Title: LOC100499779 – Embryo-specific protein ATS3B in Glycine max

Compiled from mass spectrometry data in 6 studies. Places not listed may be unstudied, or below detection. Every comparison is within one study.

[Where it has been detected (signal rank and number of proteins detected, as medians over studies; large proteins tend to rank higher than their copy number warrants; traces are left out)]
- alternative protein food | rank 540 of 4300 (1 study)
- radicle | rank 620 of 3100 (1 study)
- tofu | rank 650 of 1300 (1 study)
- miso (microbial community with Glycine max) | rank 640 of 1200 (1 study)
- leaf | rank 1900 of 4500 (2 studies, 950 to 2900)

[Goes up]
- Tetranychus urticae infestation (21 days) vs not infested — leaves of soybean plants (Glycine max) — 3.8-fold (n=3)